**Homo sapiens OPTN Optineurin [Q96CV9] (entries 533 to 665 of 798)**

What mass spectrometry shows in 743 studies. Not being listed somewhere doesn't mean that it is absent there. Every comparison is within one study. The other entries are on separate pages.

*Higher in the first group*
- actinomycin D + nutlin-3a vs untreated [human A549 lung carcinoma cells (lysate)]: 2.2-fold (n=3)
- IFNα (500 U/ml, 16 h) vs no IFNα, in V5-EGFP expressing cells [human A549 cells expressing doxycycline-induced V5-tagged proteins]: 2.6-fold (n=3)
- IFN-beta deltaS13 10x vs mock [human A549 lung epithelial cells carrying an ISG15-promoter Renilla reporter (AIR cells)]: 2.5-fold (n=3)
- nsp15 H235A EndoU mutant vs wild-type SARS-CoV-2 (72 h) [human stem cell-derived lung alveolar type II epithelial cells]: 1.5-fold (n=3)
- EBV infection (7 days) vs uninfected [primary B cells isolated from human peripheral blood and cultured]: 1.8-fold (n=3)
- EBV infection (14 days) vs uninfected [primary B cells isolated from human peripheral blood and cultured]: 2.2-fold (n=3)
- EBV infection (28 days) vs uninfected [primary B cells isolated from human peripheral blood and cultured]: 2.5-fold (n=3)
- interferon gamma vs untreated [cultured human brain endothelial cells]: 3.2-fold (n=3)
- BT-549 triple-negative breast cancer cells vs non-tumorigenic MCF-10A cells [human BT-549 breast cancer cells vs human MCF-10A breast epithelial cells]: 3.9-fold (n=9)
- 3D culture vs 2D culture [human C3A hepatocellular carcinoma cells]: 1.6-fold (n=3)
- TNFa-mix vs untreated [human Caco-2 cells]: 1.5-fold (n=6)
- ancestral SARS-CoV-2 (3 days) vs UV-inactivated ancestral virus [human Calu-3 lung adenocarcinoma cells]: 1.3-fold (n=3)
- ancestral SARS-CoV-2 (3 days) vs not infected [human Calu-3 lung adenocarcinoma cells]: 1.4-fold (n=3)
- alpha variant SARS-CoV-2 (3 days) vs not infected [human Calu-3 lung adenocarcinoma cells]: 1.4-fold (n=3)
- day 70 vs day 0 of differentiation [human cerebral organoids derived from stem cells]: 2.2-fold (n=4)
- differentiated cells vs stem cells [differentiated epithelial cells of human colon organoids grown in vitro vs stem cells of human colon organoids grown in vitro]: 2-fold (n=3)
- interferon gamma (600 ng/ml, 48 h) vs DMSO vehicle control [colorectal cancer patient-derived organoid cells expanded in culture]: 3.7-fold (n=3)
- 1% O2 vs 20% O2 for 7 days [primary human coronary artery endothelial cells cultured for 7 days]: 2-fold (n=5)
- cortical organoids (IDMA medium) vs undifferentiated iPSCs [10-week cortical organoids differentiated from human induced pluripotent stem cells vs human induced pluripotent stem cells (UCLiOO017-A-1 line)]: 15-fold (n=3)
- cortical organoids (BrainPhys medium) vs undifferentiated iPSCs [10-week cortical organoids differentiated from human induced pluripotent stem cells vs human induced pluripotent stem cells (UCLiOO017-A-1 line)]: 6.1-fold (n=3)
- Torin vs DMSO [cultured human cells (FamC set)]: 1.4-fold (n=4)
- Torin plus ATR inhibitor vs Torin alone [cultured human cells (FamC set)]: 1.6-fold (n=4)
- Torin plus ATR inhibitor vs Torin alone [cultured human cells (FamB set)]: 1.7-fold (n=4)
- FBL knockdown vs scrambled control, 48 h [cultured human cells]: 1.8-fold (n=3)
- FBL knockdown vs scrambled control, 96 h [cultured human cells]: 1.9-fold (n=3)
- embryoid bodies vs iPSCs [embryoid bodies differentiated from human hi12 iPSCs vs human hi12 induced pluripotent stem cells]: 1.5-fold (n=3)
- embryoid body differentiation vs undifferentiated stem cells [embryoid bodies differentiated from human H9 embryonic stem cells vs human H9 embryonic stem cells]: 1.4-fold (n=3)
- embryoid body differentiation vs undifferentiated stem cells [embryoid bodies differentiated from human HS980 embryonic stem cells vs human HS980 embryonic stem cells]: 1.8-fold (n=3)
- late basophilic stage vs proerythroblast/early basophilic stage [FACS-sorted erythroid cells from in vitro differentiation of human CD34+ hematopoietic stem and progenitor cells]: 1.6-fold (n=4)
- polychromatophilic stage vs late basophilic stage [FACS-sorted erythroid cells from in vitro differentiation of human CD34+ hematopoietic stem and progenitor cells]: 1.7-fold (n=4)
- orthochromatic stage vs polychromatophilic stage [FACS-sorted erythroid cells from in vitro differentiation of human CD34+ hematopoietic stem and progenitor cells]: 1.5-fold (n=4)
- YRDC knockdown vs control knockdown, both in high threonine medium [human GSC456 glioblastoma stem cells]: 2.2-fold (n=4)
- USP18 knockout vs wild type, both treated with IFN [human HAP1 cells]: quantified only in KO + IFN (n=3)
- IFNα2a vs untreated, in USP18 knockout [human HAP1 cells]: quantified only in KO + IFN (n=3)
- chloroquine vs untreated [human Hap1 cells]: 1.7-fold (n=2)
- TGFB1 (10 ng/mL, 48 h) vs untreated [human HCCLM3 hepatocellular carcinoma cells]: 1.9-fold (n=3)
- auxin-induced UPF1 depletion (24 h) vs DMSO [human HCT116 cells with auxin-inducible degron-tagged UPF1]: 1.6-fold (n=4)
- COX6B1 knockout vs wild type [human HEK293 cells]: 2-fold (n=3)
- AOX expression in COX6B1 knockout vs COX6B1 knockout [human HEK293 cells]: 1.5-fold (n=3)
- ATP5F1B knockout vs wild type [human HEK293 cells]: 2.5-fold (n=3)
- chronic heat stress 39 °C for 4 days vs 37 °C, wild type [human HEK293T cells]: 1.9-fold (n=3)
- chronic heat stress 39 °C for 4 days vs 37 °C, Hsp90α knockout [human HEK293T cells]: 2.6-fold (n=3)
- chronic heat stress 39 °C for 4 days vs 37 °C, Hsp90β knockout [human HEK293T cells]: 2.3-fold (n=3)
- DMAC1 knockout vs wild type [human HEK293T cells]: 2.1-fold (n=3)
- NDUFA8 knockout vs wild type [human HEK293T cells]: 1.6-fold (n=3)
- PHD2 and GSTP1 double knockout vs control [human HT29 colorectal cancer cells]: 2.3-fold (n=3)
- ionizing radiation-induced senescence vs proliferating cells [human hTERT RPE-1 retinal pigment epithelial cells]: 3-fold (n=4)
- 10 mM FAC with copper vs untreated [human Huh7 hepatoma cells]: 1.5-fold (n=4)
- induced hepatocytes vs iPSCs, both control [induced hepatocytes differentiated from human iPSCs in culture vs human induced pluripotent stem cells]: 2.2-fold (n=5)
- Ngn2-induced neurons (18 days) vs hiPSCs [human hiPSC-derived Ngn2-induced neurons vs human hiPSCs]: 22-fold (n=2)
- differentiation time point 10 vs time point 1 [human iPSC-derived NGN2-induced glutamatergic neurons]: 4.8-fold (n=2)
- day 1 vs day 0 of neuronal differentiation [H9 human embryonic stem cells differentiating into induced neurons by NGN2 induction]: 1.4-fold (n=2)
- day 2 vs day 0 of neuronal differentiation [H9 human embryonic stem cells differentiating into induced neurons by NGN2 induction]: 1.9-fold (n=2)
- day 4 vs day 0 of neuronal differentiation [H9 human embryonic stem cells differentiating into induced neurons by NGN2 induction]: 1.8-fold (n=2)
- day 6 vs day 0 of neuronal differentiation [H9 human embryonic stem cells differentiating into induced neurons by NGN2 induction]: 2.5-fold (n=2); this study has 3 more such comparisons
- day 7 of neuronal induction vs undifferentiated iPSCs [human iPSC-derived cells carrying doxycycline-inducible NGN2, cultured feeder-free]: 8.8-fold (n=3)
- day 14 of neuronal induction vs undifferentiated iPSCs [human iPSC-derived cells carrying doxycycline-inducible NGN2, cultured feeder-free]: 7.8-fold (n=3)
- TNFα and IL-1β stimulation (14 days) vs unstimulated [small extracellular vesicles from the supernatant of human iPSC-derived astrocytes]: 2.1-fold (n=5)
- day 60 vs day 5 of maturation, wild type [human iPSC-derived cardiomyocytes]: 7.4-fold (n=3)
- day 60 vs day 5 of maturation, cTnC D65A mutant [human iPSC-derived cardiomyocytes]: 6.6-fold (n=3)
- day 17 of differentiation vs day 0 [human induced pluripotent stem cells differentiated into keratinocytes in culture]: 5.7-fold (n=5)
- day 10 of neuronal differentiation vs undifferentiated iPSCs [human KOLF2.1J iPSCs differentiated into neurons in culture]: 3.3-fold (n=5)
- day 14 of neuronal differentiation vs undifferentiated iPSCs [human KOLF2.1J iPSCs differentiated into neurons in culture]: 4-fold (n=5)
- day 21 of neuronal differentiation vs undifferentiated iPSCs [human KOLF2.1J iPSCs differentiated into neurons in culture]: 5.7-fold (n=5)
- day 28 of neuronal differentiation vs undifferentiated iPSCs [human KOLF2.1J iPSCs differentiated into neurons in culture]: 5.1-fold (n=5)
- HSV-1 (MOI 0.1, 5 days) vs mock infection [human iPSC-derived (KOLF2.1J) neurons differentiated for 21 days]: 1.6-fold (n=3)
- HSV-1 (MOI 1, 5 days) vs mock infection [human iPSC-derived (KOLF2.1J) neurons differentiated for 21 days]: 1.5-fold (n=3)
- day 4 of differentiation vs day 0 iPSCs [human Ff-I01 iPSCs differentiated into hepatocyte-like cells in 2D culture]: 2.5-fold (n=2)
- day 11 of differentiation vs day 0 iPSCs [human Ff-I01 iPSCs differentiated into hepatocyte-like cells in 2D culture]: 1.5-fold (n=3)
- day 13 of differentiation vs day 0 iPSCs [human Ff-I01 iPSCs differentiated into hepatocyte-like cells in 2D culture]: 1.5-fold (n=3)
- day 21 of differentiation vs day 0 iPSCs [human Ff-I01 iPSCs differentiated into hepatocyte-like cells in 2D culture]: 3.6-fold (n=3)
- apical-out suspension culture vs Matrigel culture, both in differentiation medium for 6 days [human jejunal enteroids derived from adult stem cells]: 4-fold (n=4)
- pitavastatin (24 h) vs DMSO, in BRAF-inhibitor resistant cells [human K029A melanoma cells]: 1.3-fold (n=3)
- MYLIP knockdown vs non-targeting control [lysosomes isolated by Lyso-IP from human K562 CRISPRi cells (total lysosomal extract)]: 1.7-fold (n=3)
- ATP6V1E1 knockdown vs non-targeting control [lysosomes isolated by Lyso-IP from human K562 CRISPRi cells (total lysosomal extract)]: 6-fold (n=3)
- LIN28A overexpression vs empty vector [human K562 cells stably transduced with a lentiviral vector]: 1.4-fold (n=3)
- severe alcohol-related hepatitis vs healthy liver [RIPA-soluble protein fraction of human liver tissue]: 1.7-fold (n=11)
- 10 nM R1881 vs ethanol vehicle [human LNCaP cells grown in charcoal-stripped serum medium]: quantified only in R1881 (n=3)
- day 15 of differentiation vs day 0, wild type [human LUHMES cells differentiated towards neurons in culture]: quantified only in WT day 15 (n=3)
- TGF-β1 (10 days) vs untreated [human MCF10A cells]: 2.4-fold (n=2)
- STARD7 shRNA knockdown vs control shRNA [human MCF7 breast cancer cells]: 2.1-fold (n=3)
- long-term estrogen-deprived (LTED) cells in their own estrogen-free medium vs parental cells in normal medium [human MCF7 breast cancer cells]: 2.2-fold (n=3)
- tamoxifen-resistant (TAMR) cells with 4-hydroxytamoxifen vs parental cells in normal medium [human MCF7 breast cancer cells]: 1.8-fold (n=3)
- PLXNB2 siRNA knockdown vs control siRNA, both as clusters [human MDA-MB-231 breast cancer cells]: 1.6-fold (n=3)
- palbociclib (7 days) vs DMSO, in serum-containing medium [human MDA-MB-231 breast cancer cells]: 3.5-fold (n=2)
- palbociclib (7 days) vs DMSO, serum-free medium for the last 24 h [human MDA-MB-231 breast cancer cells]: 2.7-fold (n=3)
- palbociclib (7 days) vs DMSO [serum-free culture medium of human MDA-MB-231 breast cancer cells]: 2-fold (n=3)
- MDA-MB-231 triple-negative breast cancer cells vs non-tumorigenic MCF-10A cells [human MDA-MB-231 breast cancer cells vs human MCF-10A breast epithelial cells]: 4.4-fold (n=9)
- radioresistant vs parental (radiosensitive) [human MDA-MB-231 triple-negative breast cancer cells]: 5.8-fold (n=3)
- baicalein vs control, both stimulated with TGF-β1 [human MRC-5 lung fibroblast cells]: 1.6-fold (n=3)
- IGF1 supplementation vs none, day 5 of differentiation [primary human myotubes differentiated in culture from skeletal muscle myoblasts in serum-free medium]: 2.7-fold (n=4)
- IGF1 supplementation vs none, day 7 of differentiation [primary human myotubes differentiated in culture from skeletal muscle myoblasts in serum-free medium]: 1.9-fold (n=4)
- IGF1 supplementation vs none, day 8 of differentiation [primary human myotubes differentiated in culture from skeletal muscle myoblasts in serum-free medium]: 2-fold (n=4)
- IGF1 supplementation vs none, day 9 of differentiation [primary human myotubes differentiated in culture from skeletal muscle myoblasts in serum-free medium]: 2.3-fold (n=4); this study has 3 more such comparisons
- ALKAL2 with lorlatinib vs ALKAL2 alone, 24 h [human NB1 neuroblastoma cells]: 1.4-fold (n=2)
- IFN-γ (24 h) vs no IFN-γ, both with negative control siRNA [human NCI-H1944 lung adenocarcinoma cells]: 1.6-fold (n=3)
- IFN-γ (48 h) vs no IFN-γ, both with negative control siRNA [human NCI-H1944 lung adenocarcinoma cells]: 1.7-fold (n=3)
- IFN-γ (24 h) vs no IFN-γ, both with PTP4A1 siRNA [human NCI-H1944 lung adenocarcinoma cells]: 1.7-fold (n=3)
- IFN-γ (48 h) vs no IFN-γ, both with PTP4A1 siRNA [human NCI-H1944 lung adenocarcinoma cells]: 1.9-fold (n=3)
- MEK inhibitor (72 h) vs DMSO [human high-grade serous ovarian cancer cells]: 1.6-fold (n=3)
- RMC-7977 (168 h) vs DMSO [human PANC-1 pancreatic cancer cells]: 1.8-fold (n=3)
- pancreatic ductal adenocarcinoma vs normal [formalin-fixed paraffin-embedded pancreas tissue from people]: 2.1-fold (n=9)
- sotorasib (5 days) vs DMSO [human pancreatic ductal adenocarcinoma cells]: 1.6-fold (n=3)
- day 59 duct-like organoids vs day 13 pancreatic progenitors [pancreatic cells differentiated in vitro from human embryonic stem cell line HUES8]: 1.5-fold (n=3)
- 500 nM brequinar (7 days) vs DMSO [human PaTu-8902 pancreatic cancer cells]: 2-fold (n=3)
- 5 uM brequinar (7 days) vs DMSO [human PaTu-8902 pancreatic cancer cells]: 1.8-fold (n=3)
- long-term zinc treatment vs untreated [human PC-3 prostate cancer cells]: 1.7-fold (n=3)
- fragile X syndrome vs control [neurons differentiated from human pluripotent stem cells]: 1.9-fold (n=4)
- day 3 vs day 0 of neuronal induction, 2D culture [human ReNcell neural stem cells differentiated into neurons]: 3-fold (n=2)
- day 8 vs day 0 of neuronal induction, 2D culture [human ReNcell neural stem cells differentiated into neurons]: 3.2-fold (n=2)
- day 18 vs day 0 of neuronal induction, 2D culture [human ReNcell neural stem cells differentiated into neurons]: 2.7-fold (n=2)
- day 3 vs day 0 of neuronal induction, 3D culture [human ReNcell neural stem cells differentiated into neurons]: 1.8-fold (n=2); this study has 2 more such comparisons
- palbociclib 6 days vs 2 days [human RPE1 cells arrested in G1 with palbociclib]: 1.4-fold (n=3)
- palbociclib alone (enlarged) vs palbociclib plus Torin1 for 6 days [human RPE1 cells arrested in G1 with palbociclib]: 1.4-fold (n=3)
- enlarged cells vs contact-inhibited cells, both in palbociclib for 6 days [human RPE1 cells arrested in G1 with palbociclib]: 1.3-fold (n=3)
- FLCN knockout vs FLCN wild-type [human RPTEC/TERT1 renal proximal tubular epithelial cells]: 2-fold (n=3)
- CTCF degradation by IAA (24 h) vs untreated [human SEM B-cell acute lymphoblastic leukemia cells carrying an auxin-inducible degron on CTCF]: 1.3-fold (n=3)
- CTCF degradation by IAA (48 h) vs untreated [human SEM B-cell acute lymphoblastic leukemia cells carrying an auxin-inducible degron on CTCF]: 1.5-fold (n=3)
- heterozygous USP7 knockout vs wild type, undifferentiated [human SH-SY5Y neuroblastoma cells]: 2.2-fold (n=3)
- heterozygous USP7 knockout vs wild type, differentiated [human SH-SY5Y neuroblastoma cells]: 1.9-fold (n=3)
- differentiated vs undifferentiated, wild type [human SH-SY5Y neuroblastoma cells]: 2.6-fold (n=3)
- FT671 vs DMSO, undifferentiated [human SH-SY5Y neuroblastoma cells]: 9.3-fold (n=3)
- 3D culture vs 2D culture [human SK-HEP-1 hepatocellular carcinoma cells]: 1.6-fold (n=4)
- 500 nM decitabine vs untreated [human SKOV3-IP1 ovarian cancer cells]: 1.6-fold (n=3)
- IFNγ priming vs no priming, both infected with EPEC-0 for 2 h [human SNU-C5 colorectal cancer cells]: 1.5-fold (n=2)
- IFNγ priming vs no priming, both infected with EPEC-1 for 2 h [human SNU-C5 colorectal cancer cells]: 1.6-fold (n=2)
- interferon alpha (10 ng/mL, 16 h) vs untreated [human THP-1 monocytic cells]: 1.3-fold (n=3)
- heat-inactivated MVA (12 h) vs mock-infected (12 h) [PMA-differentiated human THP-1 macrophages]: 1.4-fold (n=2)
- chloroquine vs untreated, both in MAP1LC3B knockout [small extracellular vesicles from human triple-negative breast cancer cells]: 1.3-fold (n=2)
- 2% DMSO vs N2B27 medium without DMSO [human naive pluripotent stem cells differentiated in 2D culture toward trophectoderm]: 1.5-fold
- BAP1 overexpression vs control [trophoblast organoids derived from human trophoblast stem cells]: 1.6-fold (n=3)
- prostratin vs untreated [human U1 promonocytic cells latently infected with HIV-1]: 1.9-fold (n=3)
- DON vs untreated [human U1 promonocytic cells latently infected with HIV-1]: 1.4-fold (n=3)